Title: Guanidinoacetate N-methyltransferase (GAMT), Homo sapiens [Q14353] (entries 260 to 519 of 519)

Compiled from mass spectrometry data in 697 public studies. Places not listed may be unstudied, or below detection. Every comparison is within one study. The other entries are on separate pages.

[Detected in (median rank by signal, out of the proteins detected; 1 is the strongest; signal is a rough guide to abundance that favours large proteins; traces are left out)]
- SH-SY5Y cells | #3500 of 7500 (12 studies, middle half 2100 to 5500)
- DKFZ-BT40 cells | #3100 of 5600 (1 study)
- ES-2 cells | #2800 of 4800 (1 study)
- H1299 cells | #3200 of 5900 (2 studies, 2500 to 3800)
- DAOY cells | #3400 of 7000 (1 study)
- medulloblastoma | #3600 of 7700 (2 studies, 2300 to 5000)
- lung tumor | #2900 of 4700 (1 study)
- KG-1 cells | #3200 of 6000 (1 study)
- neural progenitor cells | #3600 of 7500 (2 studies, 3600 to 3700)
- metastatic pancreatic ductal adenocarcinoma tumor | #3500 of 7000 (1 study)
- U-937 cells | #3200 of 5800 (5 studies, 2400 to 4200)
- stem cell-derived cardiomyocyte aggregates | #2700 of 4000 (1 study)
- liver metastasis | #3500 of 7000 (1 study)
- peripheral blood leukemia cells | #3200 of 5800 (1 study)
- PANC-1 cells | #3800 of 7800 (3 studies, 3100 to 4000)
- SNU-387 cells | #3400 of 6300 (2 studies, 2200 to 4600)
- cerebral cortex | #3200 of 5600 (3 studies, 3200 to 3300)
- AML cells | #3200 of 5700 (2 studies, 2600 to 3900)
- EA.hy926 cells | #3800 of 7900 (2 studies, 2700 to 5000)
- SIG-M5 cells | #3300 of 5800 (1 study)
- T-ALL cells | #3700 of 7500 (1 study)
- SW620 cells | #3700 of 7200 (2 studies, 2000 to 5400)
- HFF-1 cells | #3500 of 6500 (2 studies, 2600 to 4400)
- WaGa cells (Homo sapiens with Merkel cell polyomavirus) | #2700 of 4000 (1 study)
- sperm | #3100 of 5000 (3 studies, 1300 to 3600)
- NB1 cells | #4000 of 8300 (2 studies, 3600 to 4300)
- iPSC-derived microglia | #3600 of 6700 (2 studies, 2600 to 4500)
- KBM-7 cells | #3800 of 7500 (1 study)
- aortic smooth muscle cells | #3200 of 5300 (1 study)
- leukemic stem/progenitor cells | #3900 of 7800 (1 study)
- cholangiocytes | #3800 of 7500 (1 study)
- Caco-2 cells (Homo sapiens with Severe acute respiratory syndrome coronavirus 2) | #3100 of 5100 (4 studies, 910 to 3900)
- NCI-H292 cells | #3400 of 6000 (1 study)
- iPSC-derived myoblasts | #3300 of 5700 (1 study)
- retinal pigment epithelium | #3800 of 7100 (1 study)
- RC-K8 cells | #4000 of 7800 (1 study)
- pancreatic tumor | #4100 of 8200 (2 studies, 3500 to 4700)
- Ewing sarcoma xenograft tumors (Homo sapiens with Mus musculus) | #3400 of 5600 (1 study)
- nasal epithelium ALI culture (Homo sapiens with Severe acute respiratory syndrome coronavirus 2) | #3000 of 4300 (1 study)
- SKM-1 cells | #3500 of 6000 (1 study)
- nasal epithelium ALI culture | #3000 of 4300 (1 study)
- SNU-423 cells | #3700 of 6600 (1 study)
- ARPE-19 cells | #3700 of 6600 (2 studies, 2000 to 5300)
- HT-1080 cells | #3700 of 6600 (2 studies, 2400 to 5100)
- A549 cells | #3900 of 7400 (14 studies, middle half 2600 to 4100)
- mesenchymal stem cells | #3400 of 5400 (2 studies, 2300 to 4500)
- DKFZ-BT66 cells | #3500 of 5700 (1 study)
- LM2 cells | #3900 of 7100 (1 study)
- testis | #3500 of 5700 (1 study)
- iPSC-derived neuronal cells | #4100 of 7600 (1 study)
- cultured adipocytes | #3600 of 6000 (1 study)
- LS180 cells | #4900 of 11000 (1 study)
- JeKo-1 cells | #3500 of 5500 (1 study)
- U1 cells (Homo sapiens with Human immunodeficiency virus 1) | #3800 of 6400 (1 study)
- urinary bladder | #3200 of 4600 (1 study)
- A549 cells (Homo sapiens with Simian adenovirus Y25 with Severe acute respiratory syndrome coronavirus 2) | #3800 of 6400 (1 study)
- HT-29 cells | #4400 of 8600 (2 studies, 3000 to 5800)
- ovarian tumor | #4500 of 8900 (1 study)
- HUVEC-CS cells | #3700 of 5900 (1 study)
- Panc 10.05 cells | #3600 of 5500 (1 study)
- Calu-3 cells (Homo sapiens with Severe acute respiratory syndrome coronavirus 2) | #4200 of 7500 (2 studies, 3700 to 4600)
- pluripotent stem cells | #3700 of 5600 (1 study)
- MEG-01 cells | #4200 of 7300 (2 studies, 3500 to 4900)
- MDA-MB-468 cells | #5100 of 11000 (1 study)
- embryonic stem cells | #4500 of 8400 (2 studies, 2600 to 6400)
- MIA PaCa-2 cells | #4000 of 6500 (2 studies, 3900 to 4100)
- TEX cells | #4100 of 6800 (1 study)
- Calu-3 cells | #4300 of 7400 (2 studies, 3800 to 4800)
- PNT1A cells | #3600 of 5300 (1 study)
- NALM-6 cells | #4500 of 8100 (1 study)
- induced pluripotent stem cells | #4400 of 7900 (8 studies, middle half 3200 to 4900)
- Mono-Mac-6 cells | #3900 of 6000 (1 study)
- SK-MEL-147 cells | #4500 of 8000 (1 study)
- WM239A cells | #4300 of 7200 (1 study)
- HFFF-TERT fibroblasts (Homo sapiens with human cytomegalovirus) | #3900 of 5800 (1 study)
- MM6 cells | #3900 of 5900 (1 study)
- ME-1 cells | #3900 of 5800 (1 study)
- SD-1 cells | #3900 of 5700 (1 study)
- U251 cells | #4200 of 6600 (2 studies, 3100 to 5400)
- luminal progenitor cells | #4000 of 5800 (1 study)
- cancer cell lines | #4400 of 7300 (1 study)
- MRC-5 cells | #4000 of 5900 (1 study)
- iPSC-derived astrocytes (Homo sapiens with JC polyomavirus) | #4600 of 7600 (1 study)
- PL-21 cells | #4000 of 5700 (1 study)
- lung adenocarcinoma cells | #4500 of 7100 (2 studies, 3300 to 5800)
- EBC-1 cells | #4500 of 7100 (1 study)
- LS174T cells | #4200 of 6000 (1 study)
- SW1990 cells | #4500 of 7000 (1 study)
- choroid plexus organoids | #4300 of 6300 (1 study)
- A673 cells | #4300 of 6300 (1 study)
- 293T cells | #4700 of 7600 (1 study)
- 293T cells (Homo sapiens with Severe acute respiratory syndrome coronavirus 2) | #4700 of 7600 (1 study)
- renal proximal tubular epithelial cells (Homo sapiens with BK polyomavirus) | #4700 of 7500 (1 study)
- BE(2)-C cells | #4700 of 7400 (1 study)
- D283 Med cells | #5300 of 9600 (1 study)
- kidney tubular epithelial cells | #5300 of 9200 (1 study)
- iPSC-derived cardiac cells | #4600 of 6800 (1 study)
- medulloblastoma tumor | #5000 of 8300 (1 study)
- MCF10A cells | #5100 of 8400 (2 studies, 4600 to 5600)
- renal proximal tubular epithelial cells | #4900 of 7500 (1 study)
- iPSC-derived neural cells | #5100 of 8300 (1 study)
- GSC456 glioblastoma stem cells | #4700 of 7000 (1 study)
- SaOS-2 cells | #4800 of 7000 (1 study)
- 1321N1 cells | #5900 of 11000 (1 study)
- lung | #5700 of 9800 (2 studies, 5600 to 5900)
- TT cells | #5300 of 8100 (1 study)
- KCNR cells | #5600 of 8700 (1 study)
- MAST109 cells | #5600 of 8700 (1 study)
- JJN-3 cells | #5600 of 8400 (1 study)
- Mast97 cells | #5800 of 8700 (1 study)
- SK-MEL-28 cells | #6600 of 11000 (1 study)
- NCI-H929 cells | #5900 of 8500 (1 study)
- head and neck squamous cell carcinoma tumor | #6400 of 9200 (1 study)

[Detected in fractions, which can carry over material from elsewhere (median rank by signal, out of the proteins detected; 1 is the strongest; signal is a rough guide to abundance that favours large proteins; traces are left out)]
- liver, S9 fraction | #230 of 850 (1 study)
- liver, RIPA-soluble fraction | #470 of 2200 (1 study)
- Caco-2 cells, culture medium | #440 of 2000 (1 study)
- blood serum, depleted of abundant proteins | #360 of 1200 (1 study)
- C-33 A cells, cytoplasm | #610 of 2300 (1 study)
- NBL-S cells, plasma membrane | #1100 of 4800 (1 study)
- IMR-90 cells, soluble fraction | #1300 of 7100 (1 study)

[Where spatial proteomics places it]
- cytosol | U2OS cells, Flp-In 293 cells, HEK293 cells, iNeurons, A549 cells

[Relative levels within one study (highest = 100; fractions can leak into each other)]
- haematopoietic and lymphoid cancer cell lines 100, soft tissue cancer cell lines 61, prostate cancer cell lines 60, liver cancer cell lines 53, down to large intestine cancer cell lines 14
- LCC2 cells 100, HCC1569 cells 61, SK-BR-3 cells 57, HCC1187 cells 49, down to HCC70 cells 34
- T47D cells 100, HCC1419 cells 84, HCC1143 cells 72, MDA-MB-157 cells 63, down to SUM149PT cells 35
- MDA-MB-453 cells 100, MDA-MB-231 cells 71, HCC2157 cells 54, SUM185PE cells 50, down to MDA-MB-468 cells 37
- OCI-AML5 cells 100, RS4;11 cells 97, MV4-11 cells 84, Kasumi-1 cells 81, down to MOLM-13 cells 21
- SH-4 cells 100, G-361 cells 98, A375 cells 86, SK-MEL-1 cells 78, down to RPMI-7951 cells 10
- COR-L24 cells 100, TT cells 25, KYSE-270 cells 2, SU.86.86 cells 2
- HEK293T cells 100, Jurkat cells 78, SK-N-AS cells 54, CAL-33 cells 30
- Huh7 cells 100, HuH-6 cells 74, HepG2 cells 70, Hep3B cells 54, down to SNU-387 cells 3
- Jurkat cells 100, SK-MEL-147 cells 55, K562 cells 42, LPS141 cells 33, down to NCI-H1975 cells 28
- HepG2 cells 100, LNCaP cells 96, Jurkat cells 82, K562 cells 41, down to MCF7 cells 3
- Huh7 cells 100, Huh-6 cells 75, HepG2 cells 71, Hep3B cells 55, down to SNU-387 cells 3
- fractions of neural stem cells: cytosol 100, whole 83, nucleus 23
- K562 cells 100, NOMO-1 cells 95, MOLM-16 cells 10

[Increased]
- 22Rv1 prostate cancer cells vs benign RWPE-1 cells, both in MEM — human 22Rv1 prostate cancer cells vs human RWPE-1 benign prostate epithelial cells — quantified only in 22Rv1 (n=3)
- cisplatin vs dimethylformamide vehicle — human A549 lung carcinoma cells — 1.9-fold (n=5)
- triple-negative breast tumor vs matched adjacent non-tumor tissue — surgically resected breast tissue from patients with triple-negative breast cancer — 2.2-fold (n=9)
- day 120 vs day 0 of differentiation — human cerebral organoids derived from stem cells — 1.6-fold (n=4)
- embryoid bodies vs iPSCs — embryoid bodies differentiated from human hi12 iPSCs vs human hi12 induced pluripotent stem cells — 2.1-fold (n=3)
- orthochromatic stage vs polychromatophilic stage — FACS-sorted erythroid cells from in vitro differentiation of human CD34+ hematopoietic stem and progenitor cells — 5.4-fold (n=4)
- gefitinib-resistant HCC827/GR vs parental HCC827 — human HCC827 lung adenocarcinoma cells — 1.9-fold (n=3)
- ATP5F1B knockout vs wild type — human HEK293 cells — 1.5-fold (n=3)
- day 12 of hepatogenic differentiation vs day 0 undifferentiated — human induced pluripotent stem cells undergoing hepatogenic differentiation — 3.5-fold (n=4)
- day 12 of HC3X differentiation vs day 0 undifferentiated — human induced pluripotent stem cells undergoing hepatogenic differentiation — 9.1-fold (n=4)
- day 20 of HC3X differentiation vs day 0 undifferentiated — human induced pluripotent stem cells undergoing hepatogenic differentiation — 12-fold (n=4)
- follistatin vs untreated — human embryonic stem cell-derived skeletal muscle myotubes (GENEA016 line) differentiated in culture — 1.7-fold (n=3)
- venetoclax-azacitidine resistant subline vs parental — human HL-60 acute myeloid leukemia cells — 3.1-fold (n=4)
- replicative senescent vs proliferative, both ATP-supplemented — NP-40-insoluble fraction of human IMR90 lung fibroblasts — 1.6-fold (n=4)
- Inflachromene (5 days) vs untreated — proliferative early-passage human IMR90 lung fibroblasts — 2.5-fold (n=3)
- induced hepatocytes vs iPSCs, both control — induced hepatocytes differentiated from human iPSCs in culture vs human induced pluripotent stem cells — 4.5-fold (n=5)
- Ngn2-induced neurons (18 days) vs hiPSCs — human hiPSC-derived Ngn2-induced neurons vs human hiPSCs — 2.5-fold (n=2)
- day 1 vs day 0 of neuronal differentiation — H9 human embryonic stem cells differentiating into induced neurons by NGN2 induction — 1.4-fold (n=2)
- day 2 vs day 0 of neuronal differentiation — H9 human embryonic stem cells differentiating into induced neurons by NGN2 induction — 2.4-fold (n=2)
- day 4 vs day 0 of neuronal differentiation — H9 human embryonic stem cells differentiating into induced neurons by NGN2 induction — 5-fold (n=2)
- day 6 vs day 0 of neuronal differentiation — H9 human embryonic stem cells differentiating into induced neurons by NGN2 induction — 4.6-fold (n=2); this study has 6 more such comparisons
- day 7 of neuronal induction vs undifferentiated iPSCs — human iPSC-derived cells carrying doxycycline-inducible NGN2, cultured feeder-free — 2.5-fold (n=3)
- day 14 of neuronal induction vs undifferentiated iPSCs — human iPSC-derived cells carrying doxycycline-inducible NGN2, cultured feeder-free — 2.5-fold (n=3)
- day 60 vs day 5 of maturation, wild type — human iPSC-derived cardiomyocytes — 3.3-fold (n=3)
- day 60 vs day 5 of maturation, cTnC D65A mutant — human iPSC-derived cardiomyocytes — 3.5-fold (n=3)
- day 17 of differentiation vs day 0 — human induced pluripotent stem cells differentiated into keratinocytes in culture — 3-fold (n=5)
- day 3 of neuronal differentiation vs undifferentiated iPSCs — human KOLF2.1J iPSCs differentiated into neurons in culture — 2.4-fold (n=5)
- day 7 of neuronal differentiation vs undifferentiated iPSCs — human KOLF2.1J iPSCs differentiated into neurons in culture — 1.7-fold (n=5)
- day 10 of neuronal differentiation vs undifferentiated iPSCs — human KOLF2.1J iPSCs differentiated into neurons in culture — 2-fold (n=5)
- day 14 of neuronal differentiation vs undifferentiated iPSCs — human KOLF2.1J iPSCs differentiated into neurons in culture — 1.8-fold (n=5); this study has 2 more such comparisons
- day 3 vs day 0 of doxycycline-induced NGN3 differentiation — human NGN3-inducible iPSC-derived neurons (NGN3m line) differentiated in culture — 2.1-fold (n=3)
- day 5 vs day 0 of doxycycline-induced NGN3 differentiation — human NGN3-inducible iPSC-derived neurons (NGN3m line) differentiated in culture — 2.3-fold (n=3)
- day 4 of differentiation vs day 0 iPSCs — human Ff-I01 iPSCs differentiated into hepatocyte-like cells in 2D culture — 2.5-fold (n=2)
- day 7 of differentiation vs day 0 iPSCs — human Ff-I01 iPSCs differentiated into hepatocyte-like cells in 2D culture — 1.3-fold (n=3)
- day 11 of differentiation vs day 0 iPSCs — human Ff-I01 iPSCs differentiated into hepatocyte-like cells in 2D culture — 2.8-fold (n=3)
- day 13 of differentiation vs day 0 iPSCs — human Ff-I01 iPSCs differentiated into hepatocyte-like cells in 2D culture — 4.3-fold (n=3); this study has 2 more such comparisons
- day 34 vs day 22 of differentiation — kidney organoids differentiated from human induced pluripotent stem cells — 1.7-fold (n=3)
- differentiation day 2 (48 h) vs proliferating myoblasts (day -1) — immortalized human KM155C25 skeletal muscle satellite cells — 1.3-fold (n=3)
- differentiation day 3 (72 h) vs proliferating myoblasts (day -1) — immortalized human KM155C25 skeletal muscle satellite cells — 1.5-fold (n=3)
- differentiation day 4 (96 h) vs proliferating myoblasts (day -1) — immortalized human KM155C25 skeletal muscle satellite cells — 1.6-fold (n=3)
- apalutamide-resistant vs parental — human LNCaP prostate cancer cells grown as 3D organoids in matrix — 1.8-fold (n=4)
- LNCaP prostate cancer cells vs benign RWPE-1 cells, both in MEM — human LNCaP prostate cancer cells vs human RWPE-1 benign prostate epithelial cells — quantified only in LNCaP (n=3)
- lung tumor vs normal tumor-adjacent tissue — lung tissue of non-small cell lung cancer patients — 1.8-fold (n=25)
- long-term estrogen-deprived (LTED) cells in their own estrogen-free medium vs parental cells in normal medium — human MCF7 breast cancer cells — 1.8-fold (n=3)
- tamoxifen-resistant (TAMR) cells with 4-hydroxytamoxifen vs parental cells in normal medium — human MCF7 breast cancer cells — 1.9-fold (n=3)
- long-term estrogen deprivation vs parental regular medium — human MCF7 breast cancer cells — 1.6-fold (n=3)
- actinomycin D (18 h) vs untreated — human MDA-MB-231 breast cancer cells — 1.5-fold (n=5)
- MDA-MB-231 triple-negative breast cancer cells vs non-tumorigenic MCF-10A cells — human MDA-MB-231 breast cancer cells vs human MCF-10A breast epithelial cells — 7.1-fold (n=9)
- PMA (96 h) vs untreated — human MO3.13 oligodendroglial cell line — 2.2-fold (n=3)
- PMA vs untreated — human MO3.13 oligodendroglial cell line — 2.4-fold (n=3)
- USP18 knockdown vs control siRNA, both in differentiation medium — immortalized human skeletal muscle cells (7304.1 line) in differentiation medium — 1.6-fold (n=3)
- IGF1 supplementation vs none, day 5 of differentiation — primary human myotubes differentiated in culture from skeletal muscle myoblasts in serum-free medium — 1.9-fold (n=4)
- IGF1 supplementation vs none, day 8 of differentiation — primary human myotubes differentiated in culture from skeletal muscle myoblasts in serum-free medium — 1.6-fold (n=4)
- IGF1 supplementation vs none, day 9 of differentiation — primary human myotubes differentiated in culture from skeletal muscle myoblasts in serum-free medium — 1.7-fold (n=4)
- IGF1 supplementation vs none, day 10 of differentiation — primary human myotubes differentiated in culture from skeletal muscle myoblasts in serum-free medium — 2.1-fold (n=4); this study has 2 more such comparisons
- day 21 neural stem cells vs day 0 iPSCs — 3D neural stem cell spheroids derived from human SBAD2 iPSCs by neural induction vs human SBAD2 induced pluripotent stem cells — quantified only in D21 control (n=5)
- EZH2 inhibitor vs DMSO — human OCI-Ly18 diffuse large B cell lymphoma cells — 2.3-fold (n=4)
- PC3 prostate cancer cells vs benign RWPE-1 cells, both in MEM — human PC3 prostate cancer cells vs human RWPE-1 benign prostate epithelial cells — quantified only in PC3 (n=3)
- day 18 vs day 0 of neuronal induction, 2D culture — human ReNcell neural stem cells differentiated into neurons — 1.6-fold (n=2)
- 4 days vs 0 min of differentiation — human pluripotent stem cells differentiating into cerebral organoids — 1.7-fold (n=4)
- 8 days vs 0 min of differentiation — human pluripotent stem cells differentiating into cerebral organoids — 1.7-fold (n=4)
- SW620 vs SW480 cells — human SW620 colorectal adenocarcinoma cells vs human SW480 colorectal adenocarcinoma cells — 1.4-fold (n=3)
- early-onset Alzheimer's disease vs age-matched cognitively unimpaired younger controls — post-mortem middle temporal lobe grey matter from human donors — 1.7-fold (n=11)
- Semliki Forest virus infection vs mock — human THP-1 cells — 1.7-fold (n=4)
- 2% DMSO vs N2B27 medium without DMSO — human naive pluripotent stem cells differentiated in 2D culture toward trophectoderm — 1.6-fold

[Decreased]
- PTGES3 CRISPRi knockdown vs control sgRNA — human 22Rv1 prostate cancer cells expressing CRISPRi — 2.4-fold (n=3)
- CR-1-31-B (10 nM, 36 h) vs DMSO — human A375 melanoma cells — 2-fold (n=4)
- dexamethasone (1 µM, 48 h) vs untreated — human A549 lung adenocarcinoma cells — 3.4-fold (n=4)
- PRDX6 knockdown vs control siRNA — human A549 lung carcinoma cells — quantified only in Control (n=3)
- PRDX6 knockdown vs control siRNA, both with 4 Gy ionizing radiation — human A549 lung carcinoma cells — 1.8-fold (n=3)
- osteogenic induction for 14 days vs growth medium (day 0), mock control cells — human ASC/TERT1 adipose-derived mesenchymal stem cells carrying an empty vector — 1.6-fold (n=3)
- SARS-CoV infection vs mock, both vehicle-treated — primary normal human bronchial epithelial cells (NHBE) grown in culture — 2-fold (n=6)
- ancestral SARS-CoV-2 (7 days) vs UV-inactivated ancestral virus — human Calu-3 lung adenocarcinoma cells — 1.3-fold (n=3)
- ancestral SARS-CoV-2 (7 days) vs not infected — human Calu-3 lung adenocarcinoma cells — 1.5-fold (n=3)
- alpha variant SARS-CoV-2 (7 days) vs not infected — human Calu-3 lung adenocarcinoma cells — 1.4-fold (n=3)
- FBL knockdown vs scrambled control, 96 h — cultured human cells — 1.3-fold (n=3)
- neoplastic parenchyma vs histologically healthy acinar parenchyma — microdissected parenchymal regions of pancreas from pancreatic ductal adenocarcinoma patients — 3.2-fold (n=9)
- invasive carcinoma vs FOXJ1-negative epithelium — laser-microdissected epithelial cells from human fallopian tube lesions and high-grade serous carcinoma — 1.9-fold (n=6)
- CSC-enriched spheroids in serum-free 3D culture vs adherent parental cells in serum-containing medium — human HCT116 colorectal cancer cells — 2.4-fold (n=3)
- AAV5 triple transfection (72 h) vs mock transfection — human FreeStyle 293-F (HEK293) suspension cells — 1.9-fold (n=3)
- chronic heat stress 39 °C for 1 day vs 37 °C, wild type — human HEK293T cells — 1.6-fold (n=3)
- cPDS vs untreated — human HEK293T cells — 1.6-fold (n=5)
- high-dose deoxynivalenol vs DMSO vehicle — differentiated human HepaRG hepatocyte-like cells — 2.5-fold (n=4)
- HNF4A DNA-binding domain deletion vs wild type, at day 9 — hepatic progenitor cells (day 9 of differentiation) derived from human embryonic stem cells — 3.9-fold (n=4)
- HNF4A DNA-binding domain deletion vs wild type, at day 16 — immature hepatocytes (day 16 of differentiation) derived from human embryonic stem cells — 3.9-fold (n=4)
- HCMV infection (72 h) vs mock, in wild-type cells — human HFF-1 foreskin fibroblasts — 1.8-fold (n=4)
- Torin2 (24 h) vs DMSO — human HMC3 microglial cells — 2.2-fold (n=3)
- iPSC 201B7 vs parental dermal fibroblasts — human induced pluripotent stem cells 201B7 vs human dermal fibroblasts HDF1388 in culture — 2.6-fold (n=3)
- lesional vs non-lesional skin of psoriasis patients — laser-microdissected inner epidermis (excluding stratum corneum) of human skin biopsies — 1.8-fold (n=8)
- lesional psoriasis skin vs healthy control skin — laser-microdissected inner epidermis (excluding stratum corneum) of human skin biopsies — 1.8-fold (n=8)
- chronic BRAF-inhibitor resistant vs parental, both DMSO-treated — human K029A melanoma cells — 1.5-fold (n=3)
- chromophobe renal cell carcinoma tumour vs adjacent healthy kidney tissue — adjacent non-tumour kidney tissue from patients with chromophobe renal cell carcinoma — quantified only in healthy kidney (n=10)
- hypoxia (1% O2, 48 h) then 5-day normoxic recovery vs normoxia at day 25 — iPSC-derived kidney organoids at day 25 of differentiation — 1.6-fold (n=4)
- hepatocellular carcinoma tumor vs adjacent non-tumor tissue — liver tissue from patients with hepatocellular carcinoma — 2.7-fold (n=124)
- lymphocyte-rich hepatocellular carcinoma vs adjacent normal tissue — formalin-fixed paraffin-embedded liver tissue from patients with hepatocellular carcinoma — 1.7-fold (n=13)
- hepatocellular carcinoma tumor vs adjacent non-tumorous liver — immune cell-depleted cell pellets (tumor, hepatocyte and stromal cells) from liver tissue of patients with hepatocellular carcinoma — 5.2-fold (n=29)
- severe alcohol-related hepatitis vs healthy liver — RIPA-soluble protein fraction of human liver tissue — 1.8-fold (n=11)
- MALAT1 knockdown vs negative control — human LM3 hepatocellular carcinoma cells — 1.6-fold (n=3)
- FGF4 (24 h) vs control — human MCF-7 breast cancer cells — 1.8-fold (n=3)
- acinar cell carcinoma vs normal — formalin-fixed paraffin-embedded pancreas tissue from people — 2.6-fold (n=9)
- pancreatoblastoma vs normal — formalin-fixed paraffin-embedded pancreas tissue from people — 8.9-fold (n=9)
- sotorasib (5 days) vs DMSO — human pancreatic ductal adenocarcinoma cells — 1.6-fold (n=3)
- signet ring carcinoma cells vs non-cancerous epithelial cells — laser-microdissected cells from formalin-fixed prostate tissue of a patient with signet ring cell carcinoma — 2.3-fold (n=3)
- CTCF degradation by IAA (48 h) vs untreated — human SEM B-cell acute lymphoblastic leukemia cells carrying an auxin-inducible degron on CTCF — 1.4-fold (n=3)
- 10 µM TBBPA vs DMSO (8 days) — in vitro differentiated human SGBS adipocytes — 1.6-fold (n=4)
- hypoxia vs normoxia, both at pH 6.4 — human SW1222 colorectal cancer cells — 2-fold (n=3)
- acidic pH 6.4 vs pH 7.4, both in hypoxia — human SW1222 colorectal cancer cells — 2.3-fold (n=3)
- PMA-differentiated M0 macrophages vs undifferentiated THP-1 monocytes — PMA-differentiated human THP-1 macrophages vs human THP-1 cells — 2.9-fold (n=3)
- prostratin vs untreated — human U1 promonocytic cells latently infected with HIV-1 — 1.3-fold (n=3)
- reconditioning with whole blood vs decellularized — tissue-engineered human veins — 1.7-fold (n=15)

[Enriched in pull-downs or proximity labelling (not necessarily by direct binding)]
- wild-type SGTA-BioID2 vs Myc-BioID2 — streptavidin pull-downs of biotinylated proteins from SGTA-knockout human HepG2 cells expressing BioID2 fusions — 2-fold (n=3)

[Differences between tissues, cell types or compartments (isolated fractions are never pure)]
- density fraction 4 (endo-lysosomal-enriched EVs) vs fraction 1 (plasma membrane-enriched EVs) — extracellular vesicles isolated by density gradient from postmortem brain tissue of individuals with Alzheimer's disease — 1.6-fold lower (n=8)
- density fraction 8 vs fraction 1 — extracellular vesicles isolated by density gradient from postmortem brain tissue of individuals with Alzheimer's disease — 5-fold lower (n=5)
- membrane/organelle fraction vs cytosol, resting cells — Homo sapiens CD4+ T cells — 2.1-fold lower (n=3)
- HCT116 vs HCT15 cells, both with BSA vehicle — Homo sapiens — 2.3-fold higher (n=6)
- nuclear fraction vs cytoplasmic fraction — Homo sapiens HEK293F cells — 4.4-fold lower (n=4)
- hepatic stellate cells vs hepatocytes — Homo sapiens — quantified only in Hepatocytes (n=3)
- HepG2 cells vs PH5CH hepatocytes — Homo sapiens — 6-fold higher (n=3)
- Huh-7 Lunet hepatoma cells vs HEK293 cells — Homo sapiens — 3.6-fold higher (n=4)
- liver sinusoidal endothelial cells vs hepatocytes — Homo sapiens — quantified only in Hepatocytes (n=3)
- nucleus vs whole cell input — human neural stem cells — 3.4-fold lower (n=4)
- nucleus vs cytosol — human neural stem cells — 4.3-fold lower (n=4)
- ductal organoids vs exocrine tissue — Homo sapiens — 3.5-fold lower (n=2)
- islets vs exocrine tissue, non-pregnant — Homo sapiens — 4.4-fold lower (n=6)
- fast-twitch vs slow-twitch fibers, before training — Homo sapiens skeletal muscle fibers — 1.5-fold higher (n=5)